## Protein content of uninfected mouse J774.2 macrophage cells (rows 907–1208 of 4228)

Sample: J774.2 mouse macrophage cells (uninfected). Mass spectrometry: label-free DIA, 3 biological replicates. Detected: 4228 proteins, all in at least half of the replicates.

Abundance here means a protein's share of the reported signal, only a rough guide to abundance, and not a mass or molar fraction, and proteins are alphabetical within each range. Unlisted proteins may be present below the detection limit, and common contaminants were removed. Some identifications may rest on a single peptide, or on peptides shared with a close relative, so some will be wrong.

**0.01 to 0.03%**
gene,protein_id,name
Abce1,P61222,ATP-binding cassette sub-family E member 1
Acadm,P45952,"Medium-chain specific acyl-CoA dehydrogenase, mitochondrial"
Acp6,Q8BP40,Lysophosphatidic acid phosphatase type 6
Acsl5,Q8JZR0,Long-chain-fatty-acid--CoA ligase 5
Actr1a,P61164,Alpha-centractin
Aifm1,Q9Z0X1,"Apoptosis-inducing factor 1, mitochondrial"
Aimp1,P31230,Aminoacyl tRNA synthase complex-interacting multifunctional protein 1
Aip,O08915,AH receptor-interacting protein
Aldh16a1,Q571I9,Aldehyde dehydrogenase family 16 member A1
Ankfy1,Q810B6,Rabankyrin-5
Anxa11,P97384,Annexin A11
Ap1g1,P22892,AP-1 complex subunit gamma-1
Ap1m1,P35585,AP-1 complex subunit mu-1
Ap2a2,P17427,AP-2 complex subunit alpha-2
Ap2s1,P62743,AP-2 complex subunit sigma
Apobr,Q8VBT6,Apolipoprotein B receptor
Arhgap1,Q5FWK3,Rho GTPase-activating protein 1
Arhgap17,Q3UIA2,Rho GTPase-activating protein 17
Arhgef1,Q61210,Rho guanine nucleotide exchange factor 1
Arhgef6,Q8K4I3,Rho guanine nucleotide exchange factor 6
Arl3,Q9WUL7,ADP-ribosylation factor-like protein 3
Arsb,P50429,Arylsulfatase B
Atp5f1d,Q9D3D9,"ATP synthase F(1) complex subunit delta, mitochondrial"
Atp6v0c,P63082,V-type proton ATPase 16 kDa proteolipid subunit c
Atp6v0d1,P51863,V-type proton ATPase subunit d 1
Atp6v1c1,Q9Z1G3,V-type proton ATPase subunit C 1
Atp6v1e1,P50518,V-type proton ATPase subunit E 1
Atp6v1f,Q9D1K2,V-type proton ATPase subunit F
Atp6v1g1,Q9CR51,V-type proton ATPase subunit G 1
Atxn2l,Q7TQH0,Ataxin-2-like protein
Bola1,Q9D8S9,BolA-like protein 1
Btf3l4,Q9CQH7,Transcription factor BTF3 homolog 4
Bysl,O54825,Bystin
Casp1,P29452,Caspase-1
Casp3,P70677,Caspase-3
Cbr3,Q8K354,Carbonyl reductase [NADPH] 3
Cbx1,P83917,Chromobox protein homolog 1
Cbx5,Q61686,Chromobox protein homolog 5
Cd2ap,Q9JLQ0,CD2-associated protein
Cd74,P04441,H-2 class II histocompatibility antigen gamma chain
Cdk6,Q64261,Cyclin-dependent kinase 6
Chmp1b1,Q99LU0,Charged multivesicular body protein 1B1
Chmp4b,Q9D8B3,Charged multivesicular body protein 4b
Chordc1,Q9D1P4,Cysteine and histidine-rich domain-containing protein 1
Cisd2,Q9CQB5,CDGSH iron-sulfur domain-containing protein 2
Clns1a,Q61189,Methylosome subunit pICln
Clta,O08585,Clathrin light chain A
Cltb,Q6IRU5,Clathrin light chain B
Cnbp,P53996,CCHC-type zinc finger nucleic acid binding protein
Colgalt1,Q8K297,Procollagen galactosyltransferase 1
Copb1,Q9JIF7,Coatomer subunit beta
Cope,O89079,Coatomer subunit epsilon
Cops4,O88544,COP9 signalosome complex subunit 4
Cops5,O35864,COP9 signalosome complex subunit 5
Coro1b,Q9WUM3,Coronin-1B
Cox6b1,P56391,Cytochrome c oxidase subunit 6B1
Cpsf2,O35218,Cleavage and polyadenylation specificity factor subunit 2
Cpsf6,Q6NVF9,Cleavage and polyadenylation specificity factor subunit 6
Crocc,Q8CJ40,Rootletin
Csf1r,P09581,Macrophage colony-stimulating factor 1 receptor
Csnk2b,P67871,Casein kinase II subunit beta
Csrp1,P97315,Cysteine and glycine-rich protein 1
Cst3,P21460,Cystatin-C
Cstf2,Q8BIQ5,Cleavage stimulation factor subunit 2
Ctbp2,P56546,C-terminal-binding protein 2
Ctnnbl1,Q9CWL8,Beta-catenin-like protein 1
Ctps1,P70698,CTP synthase 1
Cyb5b,Q9CQX2,Cytochrome b5 type B
Cybb,Q61093,NADPH oxidase 2
Dazap1,Q9JII5,DAZ-associated protein 1
Dctn2,Q99KJ8,Dynactin subunit 2
Ddx18,Q8K363,ATP-dependent RNA helicase DDX18
Ddx6,P54823,Probable ATP-dependent RNA helicase DDX6
Dhcr7,O88455,7-dehydrocholesterol reductase
Dkc1,Q9ESX5,H/ACA ribonucleoprotein complex subunit DKC1
Dlst,Q9D2G2,"Dihydrolipoyllysine-residue succinyltransferase component of 2-oxoglutarate dehydrogenase complex, mitochondrial"
Dnaja1,P63037,DnaJ homolog subfamily A member 1
Dnajc7,Q9QYI3,DnaJ homolog subfamily C member 7
Dnajc9,Q91WN1,DnaJ homolog subfamily C member 9
Dnttip2,Q8R2M2,Deoxynucleotidyltransferase terminal-interacting protein 2
Dock2,Q8C3J5,Dedicator of cytokinesis protein 2
Dusp3,Q9D7X3,Dual specificity protein phosphatase 3
Dynll1,P63168,"Dynein light chain 1, cytoplasmic"
Eif3h,Q91WK2,Eukaryotic translation initiation factor 3 subunit H
Eif3k,Q9DBZ5,Eukaryotic translation initiation factor 3 subunit K
Eif4g2,Q62448,Eukaryotic translation initiation factor 4 gamma 2
Eif5,P59325,Eukaryotic translation initiation factor 5
Eif5b,Q05D44,Eukaryotic translation initiation factor 5B
Emc1,Q8C7X2,ER membrane protein complex subunit 1
Erap1,Q9EQH2,Endoplasmic reticulum aminopeptidase 1
Erp44,Q9D1Q6,Endoplasmic reticulum resident protein 44
FAM120A,Q6A0A9,Constitutive coactivator of PPAR-gamma-like protein 1
Fxn,O35943,"Frataxin, mitochondrial"
Fxyd5,P97808,FXYD domain-containing ion transport regulator 5
Galnt7,Q80VA0,N-acetylgalactosaminyltransferase 7
Gart,Q64737,Trifunctional purine biosynthetic protein adenosine-3
Gatd3,Q9D172,"Glutamine amidotransferase-like class 1 domain-containing protein 3, mitochondrial"
Gatm,Q9D964,"Glycine amidinotransferase, mitochondrial"
Gcsh,Q91WK5,"Glycine cleavage system H protein, mitochondrial"
Get3,O54984,ATPase GET3
Glod4,Q9CPV4,Glyoxalase domain-containing protein 4
Gnb1,P62874,Guanine nucleotide-binding protein G(I)/G(S)/G(T) subunit beta-1
Gstm1,P10649,Glutathione S-transferase Mu 1
Hadha,Q8BMS1,"Trifunctional enzyme subunit alpha, mitochondrial"
Hadhb,Q99JY0,"Trifunctional enzyme subunit beta, mitochondrial"
Hat1,Q8BY71,Histone acetyltransferase type B catalytic subunit
Hdlbp,Q8VDJ3,Vigilin
Hexa,P29416,Beta-hexosaminidase subunit alpha
Hibadh,Q99L13,"3-hydroxyisobutyrate dehydrogenase, mitochondrial"
Hnrnpl,Q8R081,Heterogeneous nuclear ribonucleoprotein L
Hsd17b10,O08756,3-hydroxyacyl-CoA dehydrogenase type-2
Hsph1,Q61699,Heat shock protein 105 kDa
Idh2,P54071,"Isocitrate dehydrogenase [NADP], mitochondrial"
Ilf2,Q9CXY6,Interleukin enhancer-binding factor 2
Ilk,O55222,Scaffold protein ILK
Impa2,Q91UZ5,Inositol monophosphatase 2
Irf2bp2,E9Q1P8,Interferon regulatory factor 2-binding protein 2
Kpna4,O35343,Importin subunit alpha-3
Kpna6,O35345,Importin subunit alpha-7
Kras,P32883,GTPase KRas
Lamtor1,Q9CQ22,Ragulator complex protein LAMTOR1
Lamtor5,Q9D1L9,Ragulator complex protein LAMTOR5
Lgals3bp,Q07797,Galectin-3-binding protein
Lipa,Q9Z0M5,Lysosomal acid lipase/cholesteryl ester hydrolase
Lman1,Q9D0F3,Protein ERGIC-53
Lmnb2,P21619,Lamin-B2
Lonp1,Q8CGK3,"Lon protease homolog, mitochondrial"
Lpl,P11152,Lipoprotein lipase
Lrpap1,P55302,Alpha-2-macroglobulin receptor-associated protein
Lrpprc,Q6PB66,"Leucine-rich PPR motif-containing protein, mitochondrial"
Lsm7,Q9CQQ8,U6 snRNA-associated Sm-like protein LSm7
Lsm8,Q6ZWM4,U6 snRNA-associated Sm-like protein LSm8
Lss,Q8BLN5,Lanosterol synthase
Lxn,P70202,Latexin
Ly6e,Q64253,Lymphocyte antigen 6E
Map3k20,Q9ESL4,Mitogen-activated protein kinase kinase kinase 20
Mapk14,P47811,Mitogen-activated protein kinase 14
Mat2b,Q99LB6,Methionine adenosyltransferase 2 subunit beta
Matr3,Q8K310,Matrin-3
Mesd,Q9ERE7,LRP chaperone MESD
Mpeg1,A1L314,Macrophage-expressed gene 1 protein
Msh2,P43247,DNA mismatch repair protein Msh2
Msmo1,Q9CRA4,Methylsterol monooxygenase 1
Msr1,P30204,Macrophage scavenger receptor types I and II
Mta2,Q9R190,Metastasis-associated protein MTA2
Mtch2,Q791V5,Mitochondrial carrier homolog 2
Mtdh,Q80WJ7,Protein LYRIC
Mthfd1l,Q3V3R1,"Monofunctional C1-tetrahydrofolate synthase, mitochondrial"
Myo1c,Q9WTI7,Unconventional myosin-Ic
Naa10,Q9QY36,N-alpha-acetyltransferase 10
Nae1,Q8VBW6,NEDD8-activating enzyme E1 regulatory subunit
Nampt,Q99KQ4,Nicotinamide phosphoribosyltransferase
Nans,Q99J77,N-acetylneuraminate-9-phosphate synthase
Napa,Q9DB05,Alpha-soluble NSF attachment protein
Nasp,Q99MD9,Nuclear autoantigenic sperm protein
Naxe,Q8K4Z3,NAD(P)H-hydrate epimerase
Ncapd2,Q8K2Z4,Condensin complex subunit 1
Nceh1,Q8BLF1,Neutral cholesterol ester hydrolase 1
Ndufa13,Q9ERS2,NADH dehydrogenase [ubiquinone] 1 alpha subcomplex subunit 13
Ndufa4,Q62425,Cytochrome c oxidase subunit NDUFA4
Ndufa8,Q9DCJ5,NADH dehydrogenase [ubiquinone] 1 alpha subcomplex subunit 8
Ndufv1,Q91YT0,"NADH dehydrogenase [ubiquinone] flavoprotein 1, mitochondrial"
Necap1,Q9CR95,Adaptin ear-binding coat-associated protein 1
Nedd8,P29595,Ubiquitin-like protein NEDD8
Nit2,Q9JHW2,Omega-amidase NIT2
Nmral1,Q8K2T1,NmrA-like family domain-containing protein 1
Nop56,Q9D6Z1,Nucleolar protein 56
Nop58,Q6DFW4,Nucleolar protein 58
Nptn,P97300,Neuroplastin
Nt5c2,Q3V1L4,Cytosolic purine 5'-nucleotidase
Numa1,E9Q7G0,Nuclear mitotic apparatus protein 1
Nup155,Q99P88,Nuclear pore complex protein Nup155
Ociad1,Q9CRD0,OCIA domain-containing protein 1
Ostc,Q78XF5,Oligosaccharyltransferase complex subunit OSTC
Oxct1,Q9D0K2,"Succinyl-CoA:3-ketoacid coenzyme A transferase 1, mitochondrial"
Pabpn1,Q8CCS6,Polyadenylate-binding protein 2
Pafah1b3,Q61205,Platelet-activating factor acetylhydrolase IB subunit alpha1
Paxbp1,P58501,PAX3- and PAX7-binding protein 1
Pdha1,P35486,"Pyruvate dehydrogenase E1 component subunit alpha, somatic form, mitochondrial"
Pea15,Q62048,Astrocytic phosphoprotein PEA-15
Pes1,Q9EQ61,Pescadillo homolog
Pgp,Q8CHP8,Glycerol-3-phosphate phosphatase
Pgrmc2,Q80UU9,Membrane-associated progesterone receptor component 2
Plin3,Q9DBG5,Perilipin-3
Plp2,Q9R1Q7,Proteolipid protein 2
Plpbp,Q9Z2Y8,Pyridoxal phosphate homeostasis protein
Pmm2,Q9Z2M7,Phosphomannomutase 2
Pmvk,Q9D1G2,Phosphomevalonate kinase
Pold2,O35654,DNA polymerase delta subunit 2
Pon3,Q62087,Serum paraoxonase/lactonase 3
Por,P37040,NADPH--cytochrome P450 reductase
Ppm1g,Q61074,Protein phosphatase 1G
Prkcd,P28867,Protein kinase C delta type
Prpf40a,Q9R1C7,Pre-mRNA-processing factor 40 homolog A
Prps2,Q9CS42,Ribose-phosphate pyrophosphokinase 2
Psmb10,O35955,Proteasome subunit beta type-10
Psmd6,Q99JI4,26S proteasome non-ATPase regulatory subunit 6
Psmd9,Q9CR00,26S proteasome non-ATPase regulatory subunit 9
Ptgr1,Q91YR9,Prostaglandin reductase 1
Ptk2b,Q9QVP9,Protein-tyrosine kinase 2-beta
Ptrh2,Q8R2Y8,"Peptidyl-tRNA hydrolase 2, mitochondrial"
Pygl,Q9ET01,"Glycogen phosphorylase, liver form"
Qki,Q9QYS9,KH domain-containing RNA-binding protein QKI
Rab10,P61027,Ras-related protein Rab-10
Rab18,P35293,Ras-related protein Rab-18
Rab2a,P53994,Ras-related protein Rab-2A
Rab31,Q921E2,Ras-related protein Rab-31
Rab6a,P35279,Ras-related protein Rab-6A
Rad23b,P54728,UV excision repair protein RAD23 homolog B
Raver1,Q9CW46,Ribonucleoprotein PTB-binding 1
Rbm39,Q8VH51,RNA-binding protein 39
Rbm8a,Q9CWZ3,RNA-binding protein 8A
Rdh11,Q9QYF1,Retinol dehydrogenase 11
Reep5,Q60870,Receptor expression-enhancing protein 5
Rev3l,Q61493,DNA polymerase zeta catalytic subunit
Rfc2,Q9WUK4,Replication factor C subunit 2
Rfc3,Q8R323,Replication factor C subunit 3
Rfc4,Q99J62,Replication factor C subunit 4
Ripk3,Q9QZL0,Receptor-interacting serine/threonine-protein kinase 3
Rpa3,Q9CQ71,Replication protein A 14 kDa subunit
Rpl22l1,Q9D7S7,Ribosomal protein eL22-like 1
Rps27l,Q6ZWY3,Small ribosomal subunit protein eS27-like
Rptor,Q8K4Q0,Regulatory-associated protein of mTOR
Rrp12,Q6P5B0,RRP12-like protein
Rrp15,Q9CYX7,RRP15-like protein
S100a10,P08207,Protein S100-A10
Safb2,Q80YR5,Scaffold attachment factor B2
Sart1,Q9Z315,U4/U6.U5 tri-snRNP-associated protein 1
Scpep1,Q920A5,Retinoid-inducible serine carboxypeptidase
Sdcbp,O08992,Syntenin-1
Sec23b,Q9D662,Protein transport protein Sec23B
Sec61a1,P61620,Protein transport protein Sec61 subunit alpha isoform 1
Seh1l,Q8R2U0,Nucleoporin SEH1
Septin11,Q8C1B7,Septin-11
Septin2,P42208,Septin-2
Sf1,Q64213,Splicing factor 1
Sf3a1,Q8K4Z5,Splicing factor 3A subunit 1
Sf3a3,Q9D554,Splicing factor 3A subunit 3
Sgta,Q8BJU0,Small glutamine-rich tetratricopeptide repeat-containing protein alpha
Sh3gl1,Q62419,Endophilin-A2
Shtn1,Q8K2Q9,Shootin-1
Sirpa,P97797,Tyrosine-protein phosphatase non-receptor type substrate 1
Skic8,Q9ERF3,Superkiller complex protein 8
Smarca5,Q91ZW3,SWI/SNF-related matrix-associated actin-dependent regulator of chromatin subfamily A member 5
Smc1a,Q9CU62,Structural maintenance of chromosomes protein 1A
Smc4,Q8CG47,Structural maintenance of chromosomes protein 4
Smu1,Q3UKJ7,WD40 repeat-containing protein SMU1
Snrnp200,Q6P4T2,U5 small nuclear ribonucleoprotein 200 kDa helicase
Snrnp70,Q62376,U1 small nuclear ribonucleoprotein 70 kDa
Snrpa1,P57784,U2 small nuclear ribonucleoprotein A'
Snrpf,P62307,Small nuclear ribonucleoprotein F
Snw1,Q9CSN1,SNW domain-containing protein 1
Snx9,Q91VH2,Sorting nexin-9
Sod2,P09671,"Superoxide dismutase [Mn], mitochondrial"
Spcs2,Q9CYN2,Signal peptidase complex subunit 2
Spcs3,Q6ZWQ7,Signal peptidase complex subunit 3
Srbd1,Q497V5,S1 RNA-binding domain-containing protein 1
Srpra,Q9DBG7,Signal recognition particle receptor subunit alpha
Srrm2,Q8BTI8,Serine/arginine repetitive matrix protein 2
Ssrp1,Q08943,FACT complex subunit SSRP1
Stat1,P42225,Signal transducer and activator of transcription 1
Stmp1,P0DP99,Short transmembrane mitochondrial protein 1
Stom,P54116,Stomatin
Stt3a,P46978,Dolichyl-diphosphooligosaccharide--protein glycosyltransferase subunit STT3A
Stx7,O70439,Syntaxin-7
Sucla2,Q9Z2I9,"Succinate--CoA ligase [ADP-forming] subunit beta, mitochondrial"
Suclg2,Q9Z2I8,"Succinate--CoA ligase [GDP-forming] subunit beta, mitochondrial"
Sugt1,Q9CX34,Protein SGT1 homolog
Supt4h1a/Supt4h1b,P63271,Transcription elongation factor SPT4-A
Tapbp,Q9R233,Tapasin
Tcea1,P10711,Transcription elongation factor A protein 1
Tcerg1,Q8CGF7,Transcription elongation regulator 1
Tfrc,Q62351,Transferrin receptor protein 1
Tia1,P52912,Cytotoxic granule associated RNA binding protein TIA1
Timm8a1,Q9WVA2,Mitochondrial import inner membrane translocase subunit Tim8 A
Tmem43,Q9DBS1,Transmembrane protein 43
Tmsb4x,P20065,Thymosin beta-4
Tmx1,Q8VBT0,Thioredoxin-related transmembrane protein 1
Tnpo1,Q8BFY9,Transportin-1
Tomm20,Q9DCC8,Mitochondrial import receptor subunit TOM20 homolog
Tor1aip1,Q921T2,Torsin-1A-interacting protein 1
Tpd52l2,Q9CYZ2,Tumor protein D54
Tpr,F6ZDS4,Nucleoprotein TPR
Tra2b,P62996,Transformer-2 protein homolog beta
Trap1,Q9CQN1,"Heat shock protein 75 kDa, mitochondrial"
Trmt112,Q9DCG9,Multifunctional methyltransferase subunit TRM112-like protein
Tsn,Q62348,Translin
Tufm,Q8BFR5,"Elongation factor Tu, mitochondrial"
Txndc12,Q9CQU0,Thioredoxin domain-containing protein 12
U2af1,Q9D883,Splicing factor U2AF 35 kDa subunit
Ubap2l,Q80X50,Ubiquitin-associated protein 2-like
Ube2k,P61087,Ubiquitin-conjugating enzyme E2 K
Ufc1,Q9CR09,Ubiquitin-fold modifier-conjugating enzyme 1
Umps,P13439,Uridine 5'-monophosphate synthase
Usp19,Q3UJD6,Ubiquitin carboxyl-terminal hydrolase 19
Usp39,Q3TIX9,Ubiquitin carboxyl-terminal hydrolase 39
Vps26a,P40336,Vacuolar protein sorting-associated protein 26A
Wasf2,Q8BH43,Actin-binding protein WASF2
Wdr26,Q8C6G8,WD repeat-containing protein 26
Xpo5,Q924C1,Exportin-5
Znf207,Q9JMD0,BUB3-interacting and GLEBS motif-containing protein ZNF207
Zyx,Q62523,Zyxin